**Rattus norvegicus Tp53bp2, Tumor protein p53 binding protein, 2 [F1M5H6]**

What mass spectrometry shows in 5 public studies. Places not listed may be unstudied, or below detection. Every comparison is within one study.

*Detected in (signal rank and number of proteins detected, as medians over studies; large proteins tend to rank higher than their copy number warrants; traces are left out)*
frontal cortex	#3900 of 6700 (1 study)
heart	#3200 of 4600 (1 study)
heart primordium	#4900 of 7200 (1 study)
neurointermediate lobe of pituitary	#5100 of 7800 (1 study)

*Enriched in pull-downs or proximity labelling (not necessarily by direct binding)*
streptavidin pull-downs of biotinylated proteins from neonatal rat ventricular cardiomyocytes expressing BioID2 | Cypher-BioID2 pull-down vs BioID2 alone | 3.1-fold (n=3)